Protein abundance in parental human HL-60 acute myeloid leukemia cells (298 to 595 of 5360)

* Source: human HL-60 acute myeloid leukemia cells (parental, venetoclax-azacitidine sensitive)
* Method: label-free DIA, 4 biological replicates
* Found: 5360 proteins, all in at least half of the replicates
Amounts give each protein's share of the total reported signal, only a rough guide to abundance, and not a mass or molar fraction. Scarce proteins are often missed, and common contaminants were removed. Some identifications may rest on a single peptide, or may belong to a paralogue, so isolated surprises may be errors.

| rank | gene name | protein id | description | share (%) |
| --- | --- | --- | --- | --- |
| 298 | TOP2B | Q02880 | DNA topoisomerase 2-beta | 0.066 |
| 299 | TMPO | P42166 | Lamina-associated polypeptide 2, isoform alpha | 0.066 |
| 300 | SMARCA5 | O60264 | SWI/SNF-related matrix-associated actin-dependent regulator of chromatin subfamily A member 5 | 0.065 |
| 301 | RPL19 | P84098 | Large ribosomal subunit protein eL19 | 0.065 |
| 302 | SNRPD1 | P62314 | Small nuclear ribonucleoprotein Sm D1 | 0.065 |
| 303 | AKR1A1 | P14550 | Aldo-keto reductase family 1 member A1 | 0.065 |
| 304 | PFAS | O15067 | Phosphoribosylformylglycinamidine synthase | 0.065 |
| 305 | COPB1 | P53618 | Coatomer subunit beta | 0.065 |
| 306 | RALY | Q9UKM9 | RNA-binding protein Raly | 0.064 |
| 307 | TPR | P12270 | Nucleoprotein TPR | 0.064 |
| 308 | RBM14 | Q96PK6 | RNA-binding protein 14 | 0.064 |
| 309 | SF3B3 | Q15393 | Splicing factor 3B subunit 3 | 0.064 |
| 310 | HNRNPA3 | P51991 | Heterogeneous nuclear ribonucleoprotein A3 | 0.064 |
| 311 | HSPA4L | O95757 | Heat shock 70 kDa protein 4L | 0.064 |
| 312 | FDPS | P14324 | Farnesyl pyrophosphate synthase | 0.063 |
| 313 | ABCF2 | Q9UG63 | ATP-binding cassette sub-family F member 2 | 0.063 |
| 314 | GART | P22102 | Trifunctional purine biosynthetic protein adenosine-3 | 0.062 |
| 315 | SCCPDH | Q8NBX0 | Saccharopine dehydrogenase-like oxidoreductase | 0.062 |
| 316 | RPL9 | P32969 | Large ribosomal subunit protein uL6 | 0.061 |
| 317 | FAU | P62861 | Ubiquitin-like FUBI-ribosomal protein eS30 fusion protein | 0.061 |
| 318 | RPS23 | P62266 | Small ribosomal subunit protein uS12 | 0.061 |
| 319 | PSME2 | Q9UL46 | Proteasome activator complex subunit 2 | 0.061 |
| 320 | USP5 | P45974 | Ubiquitin carboxyl-terminal hydrolase 5 | 0.06 |
| 321 | NAP1L1 | P55209 | Nucleosome assembly protein 1-like 1 | 0.06 |
| 322 | COTL1 | Q14019 | Coactosin-like protein | 0.06 |
| 323 | CDC5L | Q99459 | Cell division cycle 5-like protein | 0.059 |
| 324 | DDX46 | Q7L014 | Probable ATP-dependent RNA helicase DDX46 | 0.059 |
| 325 | ECH1 | Q13011 | Delta(3,5)-Delta(2,4)-dienoyl-CoA isomerase, mitochondrial | 0.059 |
| 326 | NPM3 | O75607 | Nucleoplasmin-3 | 0.059 |
| 327 | PSMB1 | P20618 | Proteasome subunit beta type-1 | 0.059 |
| 328 | U2AF2 | P26368 | Splicing factor U2AF 65 kDa subunit | 0.058 |
| 329 | GRK2 | P25098 | Beta-adrenergic receptor kinase 1 | 0.058 |
| 330 | TMSB10 | P63313 | Thymosin beta-10 | 0.057 |
| 331 | CBX3 | Q13185 | Chromobox protein homolog 3 | 0.057 |
| 332 | RPL18A | Q02543 | Large ribosomal subunit protein eL20 | 0.056 |
| 333 | EIF2S2 | P20042 | Eukaryotic translation initiation factor 2 subunit 2 | 0.056 |
| 334 | UGGT1 | Q9NYU2 | UDP-glucose:glycoprotein glucosyltransferase 1 | 0.056 |
| 335 | SFPQ | P23246 | Splicing factor, proline- and glutamine-rich | 0.056 |
| 336 | PSMA5 | P28066 | Proteasome subunit alpha type-5 | 0.055 |
| 337 | LSM3 | P62310 | U6 snRNA-associated Sm-like protein LSm3 | 0.054 |
| 338 | TUBB4B | P68371 | Tubulin beta-4B chain | 0.054 |
| 339 | SNRPE | P62304 | Small nuclear ribonucleoprotein E | 0.054 |
| 340 | FUS | P35637 | RNA-binding protein FUS | 0.053 |
| 341 | SARNP | P82979 | SAP domain-containing ribonucleoprotein | 0.053 |
| 342 | PPM1G | O15355 | Protein phosphatase 1G | 0.053 |
| 343 | PCMT1 | P22061 | Protein-L-isoaspartate(D-aspartate) O-methyltransferase | 0.053 |
| 344 | IPO7 | O95373 | Importin-7 | 0.053 |
| 345 | PFDN2 | Q9UHV9 | Prefoldin subunit 2 | 0.053 |
| 346 | DRG1 | Q9Y295 | Developmentally-regulated GTP-binding protein 1 | 0.053 |
| 347 | ANXA11 | P50995 | Annexin A11 | 0.053 |
| 348 | RPL17 | P18621 | Large ribosomal subunit protein uL22 | 0.052 |
| 349 | HK2 | P52789 | Hexokinase-2 | 0.052 |
| 350 | H1-3 | P16402 | Histone H1.3 | 0.052 |
| 351 | EIF3D | O15371 | Eukaryotic translation initiation factor 3 subunit D | 0.052 |
| 352 | TCERG1 | O14776 | Transcription elongation regulator 1 | 0.052 |
| 353 | NUP210 | Q8TEM1 | Nuclear pore membrane glycoprotein 210 | 0.051 |
| 354 | CANX | P27824 | Calnexin | 0.051 |
| 355 | SRP14 | P37108 | Signal recognition particle 14 kDa protein | 0.051 |
| 356 | RUVBL2 | Q9Y230 | RuvB-like 2 | 0.051 |
| 357 | SNRPGP15/SNRPG | A8MWD9 | Putative small nuclear ribonucleoprotein G-like protein 15 | 0.051 |
| 358 | DDX6 | P26196 | Probable ATP-dependent RNA helicase DDX6 | 0.05 |
| 359 | MTREX | P42285 | Exosome RNA helicase MTR4 | 0.05 |
| 360 | ABRACL | Q9P1F3 | Costars family protein ABRACL | 0.05 |
| 361 | YWHAZ | P63104 | 14-3-3 protein zeta/delta | 0.05 |
| 362 | YWHAE | P62258 | 14-3-3 protein epsilon | 0.05 |
| 363 | VPS35 | Q96QK1 | Vacuolar protein sorting-associated protein 35 | 0.049 |
| 364 | NAMPT | P43490 | Nicotinamide phosphoribosyltransferase | 0.049 |
| 365 | NUTF2 | P61970 | Nuclear transport factor 2 | 0.049 |
| 366 | PHB2 | Q99623 | Prohibitin-2 | 0.049 |
| 367 | POLR2B | P30876 | DNA-directed RNA polymerase II subunit RPB2 | 0.049 |
| 368 | UBE2I | P63279 | SUMO-conjugating enzyme UBC9 | 0.049 |
| 369 | EBNA1BP2 | Q99848 | Probable rRNA-processing protein EBP2 | 0.049 |
| 370 | HYOU1 | Q9Y4L1 | Hypoxia up-regulated protein 1 | 0.048 |
| 371 | VAT1 | Q99536 | Synaptic vesicle membrane protein VAT-1 homolog | 0.048 |
| 372 | VAMP8 | Q9BV40 | Vesicle-associated membrane protein 8 | 0.048 |
| 373 | SGTA | O43765 | Small glutamine-rich tetratricopeptide repeat-containing protein alpha | 0.048 |
| 374 | EIF3G | O75821 | Eukaryotic translation initiation factor 3 subunit G | 0.048 |
| 375 | PSMA4 | P25789 | Proteasome subunit alpha type-4 | 0.048 |
| 376 | LGALS1 | P09382 | Galectin-1 | 0.048 |
| 377 | RPS15 | P62841 | Small ribosomal subunit protein uS19 | 0.047 |
| 378 | PNN | Q9H307 | Pinin | 0.047 |
| 379 | MDN1 | Q9NU22 | Midasin | 0.047 |
| 380 | SFXN1 | Q9H9B4 | Sideroflexin-1 | 0.047 |
| 381 | CSK | P41240 | Tyrosine-protein kinase CSK | 0.047 |
| 382 | RBBP4 | Q09028 | Histone-binding protein RBBP4 | 0.046 |
| 383 | DDX39B | Q13838 | Spliceosome RNA helicase DDX39B | 0.046 |
| 384 | CKAP5 | Q14008 | Cytoskeleton-associated protein 5 | 0.045 |
| 385 | TMX1 | Q9H3N1 | Thioredoxin-related transmembrane protein 1 | 0.045 |
| 386 | DDX23 | Q9BUQ8 | Probable ATP-dependent RNA helicase DDX23 | 0.045 |
| 387 | AIP | O00170 | AH receptor-interacting protein | 0.045 |
| 388 | GLRX3 | O76003 | Glutaredoxin-3 | 0.045 |
| 389 | EIF5 | P55010 | Eukaryotic translation initiation factor 5 | 0.045 |
| 390 | LSM6 | P62312 | U6 snRNA-associated Sm-like protein LSm6 | 0.045 |
| 391 | PAK2 | Q13177 | Serine/threonine-protein kinase PAK 2 | 0.044 |
| 392 | NCAPD2 | Q15021 | Condensin complex subunit 1 | 0.044 |
| 393 | PAFAH1B3 | Q15102 | Platelet-activating factor acetylhydrolase IB subunit alpha1 | 0.044 |
| 394 | RPL29 | P47914 | Large ribosomal subunit protein eL29 | 0.044 |
| 395 | PSMB3 | P49720 | Proteasome subunit beta type-3 | 0.044 |
| 396 | DOCK2 | Q92608 | Dedicator of cytokinesis protein 2 | 0.044 |
| 397 | COX4I1 | P13073 | Cytochrome c oxidase subunit 4 isoform 1, mitochondrial | 0.044 |
| 398 | HUWE1 | Q7Z6Z7 | E3 ubiquitin-protein ligase HUWE1 | 0.044 |
| 399 | RTF1 | Q92541 | RNA polymerase-associated protein RTF1 homolog | 0.043 |
| 400 | NHERF1 | O14745 | Na(+)/H(+) exchange regulatory cofactor NHE-RF1 | 0.043 |
| 401 | CTSD | P07339 | Cathepsin D | 0.043 |
| 402 | SORD | Q00796 | Sorbitol dehydrogenase | 0.043 |
| 403 | SNRPF | P62306 | Small nuclear ribonucleoprotein F | 0.043 |
| 404 | VASP | P50552 | Vasodilator-stimulated phosphoprotein | 0.043 |
| 405 | CRKL | P46109 | Crk-like protein | 0.043 |
| 406 | UBE2N | P61088 | Ubiquitin-conjugating enzyme E2 N | 0.043 |
| 407 | SARS1 | P49591 | Serine--tRNA ligase, cytoplasmic | 0.043 |
| 408 | RANBP2 | P49792 | E3 SUMO-protein ligase RanBP2 | 0.043 |
| 409 | SSBP1 | Q04837 | Single-stranded DNA-binding protein, mitochondrial | 0.042 |
| 410 | DDX27 | Q96GQ7 | Probable ATP-dependent RNA helicase DDX27 | 0.042 |
| 411 | MYBBP1A | Q9BQG0 | Myb-binding protein 1A | 0.042 |
| 412 | GEMIN5 | Q8TEQ6 | Gem-associated protein 5 | 0.042 |
| 413 | DLAT | P10515 | Dihydrolipoyllysine-residue acetyltransferase component of pyruvate dehydrogenase complex, mitochondrial | 0.042 |
| 414 | CPNE1 | Q99829 | Copine-1 | 0.042 |
| 415 | CPSF6 | Q16630 | Cleavage and polyadenylation specificity factor subunit 6 | 0.042 |
| 416 | SUB1 | P53999 | Activated RNA polymerase II transcriptional coactivator p15 | 0.042 |
| 417 | RPIA | P49247 | Ribose-5-phosphate isomerase | 0.042 |
| 418 | DAZAP1 | Q96EP5 | DAZ-associated protein 1 | 0.042 |
| 419 | BLMH | Q13867 | Bleomycin hydrolase | 0.042 |
| 420 | PPAT | Q06203 | Amidophosphoribosyltransferase | 0.042 |
| 421 | PGP | A6NDG6 | Glycerol-3-phosphate phosphatase | 0.042 |
| 422 | EIF4A1 | P60842 | Eukaryotic initiation factor 4A-I | 0.042 |
| 423 | SRSF6 | Q13247 | Serine/arginine-rich splicing factor 6 | 0.042 |
| 424 | EIF6 | P56537 | Eukaryotic translation initiation factor 6 | 0.042 |
| 425 | RRP1B | Q14684 | Ribosomal RNA processing protein 1 homolog B | 0.041 |
| 426 | PGK1 | P00558 | Phosphoglycerate kinase 1 | 0.041 |
| 427 | RECQL | P46063 | ATP-dependent DNA helicase Q1 | 0.041 |
| 428 | MT-CO2 | P00403 | Cytochrome c oxidase subunit 2 | 0.041 |
| 429 | XRCC6 | P12956 | X-ray repair cross-complementing protein 6 | 0.041 |
| 430 | GNL3 | Q9BVP2 | Guanine nucleotide-binding protein-like 3 | 0.041 |
| 431 | INTS8 | Q75QN2 | Integrator complex subunit 8 | 0.04 |
| 432 | NNT | Q13423 | NAD(P) transhydrogenase, mitochondrial | 0.04 |
| 433 | RTRAF | Q9Y224 | RNA transcription, translation and transport factor protein | 0.04 |
| 434 | NUP205 | Q92621 | Nuclear pore complex protein Nup205 | 0.04 |
| 435 | PNPT1 | Q8TCS8 | Polyribonucleotide nucleotidyltransferase 1, mitochondrial | 0.04 |
| 436 | EIF4E | P06730 | Eukaryotic translation initiation factor 4E | 0.04 |
| 437 | SOD1 | P00441 | Superoxide dismutase [Cu-Zn] | 0.04 |
| 438 | POLR1A | O95602 | DNA-directed RNA polymerase I subunit RPA1 | 0.04 |
| 439 | AGPS | O00116 | Alkyldihydroxyacetonephosphate synthase, peroxisomal | 0.04 |
| 440 | ADH5 | P11766 | Alcohol dehydrogenase class-3 | 0.04 |
| 441 | ERO1A | Q96HE7 | ERO1-like protein alpha | 0.039 |
| 442 | UQCRC2 | P22695 | Cytochrome b-c1 complex subunit 2, mitochondrial | 0.039 |
| 443 | SART1 | O43290 | U4/U6.U5 tri-snRNP-associated protein 1 | 0.039 |
| 444 | DCTPP1 | Q9H773 | dCTP pyrophosphatase 1 | 0.039 |
| 445 | HADH | Q16836 | Hydroxyacyl-coenzyme A dehydrogenase, mitochondrial | 0.039 |
| 446 | MTA2 | O94776 | Metastasis-associated protein MTA2 | 0.039 |
| 447 | ARHGAP4 | P98171 | Rho GTPase-activating protein 4 | 0.039 |
| 448 | UQCRC1 | P31930 | Cytochrome b-c1 complex subunit 1, mitochondrial | 0.039 |
| 449 | RSL1D1 | O76021 | Ribosomal L1 domain-containing protein 1 | 0.038 |
| 450 | SMARCC1 | Q92922 | SWI/SNF complex subunit SMARCC1 | 0.038 |
| 451 | ATP6V1A | P38606 | V-type proton ATPase catalytic subunit A | 0.038 |
| 452 | RPL39/RPL39P5 | P62891 | Large ribosomal subunit protein eL39 | 0.038 |
| 453 | TBL3 | Q12788 | Transducin beta-like protein 3 | 0.038 |
| 454 | MTPN | P58546 | Myotrophin | 0.038 |
| 455 | RPA1 | P27694 | Replication protein A 70 kDa DNA-binding subunit | 0.038 |
| 456 | NAPA | P54920 | Alpha-soluble NSF attachment protein | 0.038 |
| 457 | LMAN2 | Q12907 | Vesicular integral-membrane protein VIP36 | 0.038 |
| 458 | MARS1 | P56192 | Methionine--tRNA ligase, cytoplasmic | 0.037 |
| 459 | H2AC21 | Q8IUE6 | Histone H2A type 2-B | 0.037 |
| 460 | ERP44 | Q9BS26 | Endoplasmic reticulum resident protein 44 | 0.037 |
| 461 | COLGALT1 | Q8NBJ5 | Procollagen galactosyltransferase 1 | 0.037 |
| 462 | ANXA7 | P20073 | Annexin A7 | 0.037 |
| 463 | CARS1 | P49589 | Cysteine--tRNA ligase, cytoplasmic | 0.037 |
| 464 | NCBP1 | Q09161 | Nuclear cap-binding protein subunit 1 | 0.037 |
| 465 | RAC1 | P63000 | Ras-related C3 botulinum toxin substrate 1 | 0.037 |
| 466 | TIMM13 | Q9Y5L4 | Mitochondrial import inner membrane translocase subunit Tim13 | 0.037 |
| 467 | TMEM33 | P57088 | Transmembrane protein 33 | 0.037 |
| 468 | TMEM109 | Q9BVC6 | Voltage-gated monoatomic cation channel TMEM109 | 0.036 |
| 469 | MCM3 | P25205 | DNA replication licensing factor MCM3 | 0.036 |
| 470 | MAT2A | P31153 | S-adenosylmethionine synthase isoform type-2 | 0.036 |
| 471 | ACADM | P11310 | Medium-chain specific acyl-CoA dehydrogenase, mitochondrial | 0.036 |
| 472 | WDR1 | O75083 | WD repeat-containing protein 1 | 0.036 |
| 473 | DCTN2 | Q13561 | Dynactin subunit 2 | 0.036 |
| 474 | COX5B | P10606 | Cytochrome c oxidase subunit 5B, mitochondrial | 0.036 |
| 475 | PSMD14 | O00487 | 26S proteasome non-ATPase regulatory subunit 14 | 0.035 |
| 476 | DNAJC8 | O75937 | DnaJ homolog subfamily C member 8 | 0.035 |
| 477 | RPL13 | P26373 | Large ribosomal subunit protein eL13 | 0.035 |
| 478 | NAA15 | Q9BXJ9 | N-alpha-acetyltransferase 15, NatA auxiliary subunit | 0.035 |
| 479 | RUVBL1 | Q9Y265 | RuvB-like 1 | 0.035 |
| 480 | NOC2L | Q9Y3T9 | Nucleolar complex protein 2 homolog | 0.035 |
| 481 | CCT8 | P50990 | T-complex protein 1 subunit theta | 0.035 |
| 482 | PSMB6 | P28072 | Proteasome subunit beta type-6 | 0.035 |
| 483 | AQR | O60306 | RNA helicase aquarius | 0.035 |
| 484 | PSMB4 | P28070 | Proteasome subunit beta type-4 | 0.035 |
| 485 | TMSB4Y | O14604 | Thymosin beta-4, Y-chromosomal | 0.034 |
| 486 | PABPN1 | Q86U42 | Polyadenylate-binding protein 2 | 0.034 |
| 487 | PFDN6 | O15212 | Prefoldin subunit 6 | 0.034 |
| 488 | XPOT | O43592 | Exportin-T | 0.034 |
| 489 | PUM3 | Q15397 | Pumilio homolog 3 | 0.034 |
| 490 | MACROH2A1 | O75367 | Core histone macro-H2A.1 | 0.034 |
| 491 | ARCN1 | P48444 | Coatomer subunit delta | 0.034 |
| 492 | NAP1L4 | Q99733 | Nucleosome assembly protein 1-like 4 | 0.034 |
| 493 | BZW2 | Q9Y6E2 | eIF5-mimic protein 1 | 0.034 |
| 494 | MRPL37 | Q9BZE1 | Large ribosomal subunit protein mL37 | 0.034 |
| 495 | SPN | P16150 | Leukosialin | 0.033 |
| 496 | SNRPA | P09012 | U1 small nuclear ribonucleoprotein A | 0.033 |
| 497 | DPP3 | Q9NY33 | Dipeptidyl peptidase 3 | 0.033 |
| 498 | FARSB | Q9NSD9 | Phenylalanine--tRNA ligase beta subunit | 0.033 |
| 499 | UBE2M | P61081 | NEDD8-conjugating enzyme Ubc12 | 0.033 |
| 500 | COPG1 | Q9Y678 | Coatomer subunit gamma-1 | 0.033 |
| 501 | MYG1 | Q9HB07 | MYG1 exonuclease | 0.033 |
| 502 | COX6B1 | P14854 | Cytochrome c oxidase subunit 6B1 | 0.033 |
| 503 | HINT1 | P49773 | Adenosine 5'-monophosphoramidase HINT1 | 0.033 |
| 504 | DEK | P35659 | Protein DEK | 0.033 |
| 505 | SRSF11 | Q05519 | Serine/arginine-rich splicing factor 11 | 0.033 |
| 506 | CNDP2 | Q96KP4 | Cytosolic non-specific dipeptidase | 0.033 |
| 507 | PAPSS1 | O43252 | Bifunctional 3'-phosphoadenosine 5'-phosphosulfate synthase 1 | 0.033 |
| 508 | H3-7 | Q5TEC6 | Histone H3-7 | 0.033 |
| 509 | FEN1 | P39748 | Flap endonuclease 1 | 0.032 |
| 510 | GAR1 | Q9NY12 | H/ACA ribonucleoprotein complex subunit 1 | 0.032 |
| 511 | FUBP3 | Q96I24 | Far upstream element-binding protein 3 | 0.032 |
| 512 | DCXR | Q7Z4W1 | L-xylulose reductase | 0.032 |
| 513 | PMPCB | O75439 | Mitochondrial-processing peptidase subunit beta | 0.032 |
| 514 | DARS1 | P14868 | Aspartate--tRNA ligase, cytoplasmic | 0.032 |
| 515 | DNAJA2 | O60884 | DnaJ homolog subfamily A member 2 | 0.032 |
| 516 | WBP11 | Q9Y2W2 | WW domain-binding protein 11 | 0.032 |
| 517 | BAZ1B | Q9UIG0 | Tyrosine-protein kinase BAZ1B | 0.032 |
| 518 | SEC23B | Q15437 | Protein transport protein Sec23B | 0.032 |
| 519 | ACTR2 | P61160 | Actin-related protein 2 | 0.032 |
| 520 | CSNK2B | P67870 | Casein kinase II subunit beta | 0.032 |
| 521 | ACAT1 | P24752 | Acetyl-CoA acetyltransferase, mitochondrial | 0.032 |
| 522 | ATP5MG | O75964 | ATP synthase F(0) complex subunit g, mitochondrial | 0.032 |
| 523 | RRP9 | O43818 | U3 small nucleolar RNA-interacting protein 2 | 0.032 |
| 524 | SEC24C | P53992 | Protein transport protein Sec24C | 0.032 |
| 525 | SMU1 | Q2TAY7 | WD40 repeat-containing protein SMU1 | 0.032 |
| 526 | WDR12 | Q9GZL7 | Ribosome biogenesis protein WDR12 | 0.031 |
| 527 | RAE1 | P78406 | mRNA export factor RAE1 | 0.031 |
| 528 | NEDD8 | Q15843 | Ubiquitin-like protein NEDD8 | 0.031 |
| 529 | TIMM44 | O43615 | Mitochondrial import inner membrane translocase subunit TIM44 | 0.031 |
| 530 | SCO2 | O43819 | Protein SCO2 homolog, mitochondrial | 0.031 |
| 531 | POLD2 | P49005 | DNA polymerase delta subunit 2 | 0.031 |
| 532 | HEATR1 | Q9H583 | HEAT repeat-containing protein 1 | 0.031 |
| 533 | PLEK | P08567 | Pleckstrin | 0.031 |
| 534 | MTHFD1L | Q6UB35 | Monofunctional C1-tetrahydrofolate synthase, mitochondrial | 0.031 |
| 535 | UBL5 | Q9BZL1 | Ubiquitin-like protein 5 | 0.031 |
| 536 | PDAP1 | Q13442 | 28 kDa heat- and acid-stable phosphoprotein | 0.031 |
| 537 | EXOSC4 | Q9NPD3 | Exosome complex component RRP41 | 0.031 |
| 538 | SF3A2 | Q15428 | Splicing factor 3A subunit 2 | 0.031 |
| 539 | VTA1 | Q9NP79 | Vacuolar protein sorting-associated protein VTA1 homolog | 0.031 |
| 540 | COX5A | P20674 | Cytochrome c oxidase subunit 5A, mitochondrial | 0.031 |
| 541 | CCDC124 | Q96CT7 | Coiled-coil domain-containing protein 124 | 0.031 |
| 542 | ALDOC | P09972 | Fructose-bisphosphate aldolase C | 0.03 |
| 543 | DDX50 | Q9BQ39 | ATP-dependent RNA helicase DDX50 | 0.03 |
| 544 | RBM12 | Q9NTZ6 | RNA-binding protein 12 | 0.03 |
| 545 | VPS4B | O75351 | Vacuolar protein sorting-associated protein 4B | 0.03 |
| 546 | TXNDC12 | O95881 | Thioredoxin domain-containing protein 12 | 0.03 |
| 547 | PFDN1 | O60925 | Prefoldin subunit 1 | 0.03 |
| 548 | WAS | P42768 | Actin nucleation-promoting factor WAS | 0.03 |
| 549 | LAMP2 | P13473 | Lysosome-associated membrane glycoprotein 2 | 0.03 |
| 550 | RNASEH2A | O75792 | Ribonuclease H2 subunit A | 0.03 |
| 551 | NUP133 | Q8WUM0 | Nuclear pore complex protein Nup133 | 0.03 |
| 552 | PA2G4 | Q9UQ80 | Proliferation-associated protein 2G4 | 0.03 |
| 553 | PTPRC | P08575 | Receptor-type tyrosine-protein phosphatase C | 0.03 |
| 554 | XAB2 | Q9HCS7 | Pre-mRNA-splicing factor SYF1 | 0.03 |
| 555 | TOMM70 | O94826 | Mitochondrial import receptor subunit TOM70 | 0.03 |
| 556 | SMARCA4 | P51532 | SWI/SNF-related matrix-associated actin-dependent regulator of chromatin subfamily A member 4 | 0.03 |
| 557 | IGF2BP1 | Q9NZI8 | Insulin-like growth factor 2 mRNA-binding protein 1 | 0.03 |
| 558 | EIF3H | O15372 | Eukaryotic translation initiation factor 3 subunit H | 0.03 |
| 559 | USO1 | O60763 | General vesicular transport factor p115 | 0.029 |
| 560 | VRK1 | Q99986 | Serine/threonine-protein kinase VRK1 | 0.029 |
| 561 | MLEC | Q14165 | Malectin | 0.029 |
| 562 | HMGB3 | O15347 | High mobility group protein B3 | 0.029 |
| 563 | WDR43 | Q15061 | WD repeat-containing protein 43 | 0.029 |
| 564 | POLR2A | P24928 | DNA-directed RNA polymerase II subunit RPB1 | 0.029 |
| 565 | SEC22B | O75396 | Vesicle-trafficking protein SEC22b | 0.029 |
| 566 | UCHL3 | P15374 | Ubiquitin carboxyl-terminal hydrolase isozyme L3 | 0.029 |
| 567 | HNRNPA0 | Q13151 | Heterogeneous nuclear ribonucleoprotein A0 | 0.029 |
| 568 | SSR4 | P51571 | Translocon-associated protein subunit delta | 0.029 |
| 569 | CORO1C | Q9ULV4 | Coronin-1C | 0.029 |
| 570 | PGM2 | Q96G03 | Phosphopentomutase | 0.029 |
| 571 | STT3B | Q8TCJ2 | Dolichyl-diphosphooligosaccharide--protein glycosyltransferase subunit STT3B | 0.029 |
| 572 | TSN | Q15631 | Translin | 0.029 |
| 573 | PRPF4 | O43172 | U4/U6 small nuclear ribonucleoprotein Prp4 | 0.029 |
| 574 | CPSF7 | Q8N684 | Cleavage and polyadenylation specificity factor subunit 7 | 0.029 |
| 575 | FKBP3 | Q00688 | Peptidyl-prolyl cis-trans isomerase FKBP3 | 0.028 |
| 576 | SLIRP | Q9GZT3 | SRA stem-loop-interacting RNA-binding protein, mitochondrial | 0.028 |
| 577 | THUMPD1 | Q9NXG2 | THUMP domain-containing protein 1 | 0.028 |
| 578 | CLUH | O75153 | Clustered mitochondria protein homolog | 0.028 |
| 579 | USP10 | Q14694 | Ubiquitin carboxyl-terminal hydrolase 10 | 0.028 |
| 580 | XPO5 | Q9HAV4 | Exportin-5 | 0.028 |
| 581 | MRPL12 | P52815 | Large ribosomal subunit protein bL12m | 0.028 |
| 582 | RHOA | P61586 | Transforming protein RhoA | 0.028 |
| 583 | DHX16 | O60231 | Pre-mRNA-splicing factor ATP-dependent RNA helicase DHX16 | 0.028 |
| 584 | WDR36 | Q8NI36 | WD repeat-containing protein 36 | 0.028 |
| 585 | KIF5B | P33176 | Kinesin-1 heavy chain | 0.028 |
| 586 | LSM8 | O95777 | U6 snRNA-associated Sm-like protein LSm8 | 0.028 |
| 587 | RPA3 | P35244 | Replication protein A 14 kDa subunit | 0.028 |
| 588 | TTC1 | Q99614 | Tetratricopeptide repeat protein 1 | 0.028 |
| 589 | SUPT5H | O00267 | Transcription elongation factor SPT5 | 0.028 |
| 590 | RFC5 | P40937 | Replication factor C subunit 5 | 0.028 |
| 591 | SRPRB | Q9Y5M8 | Signal recognition particle receptor subunit beta | 0.027 |
| 592 | ATP2A3 | Q93084 | Sarcoplasmic/endoplasmic reticulum calcium ATPase 3 | 0.027 |
| 593 | SF3A1 | Q15459 | Splicing factor 3A subunit 1 | 0.027 |
| 594 | PSMA6 | P60900 | Proteasome subunit alpha type-6 | 0.027 |
| 595 | PPP5C | P53041 | Serine/threonine-protein phosphatase 5 | 0.027 |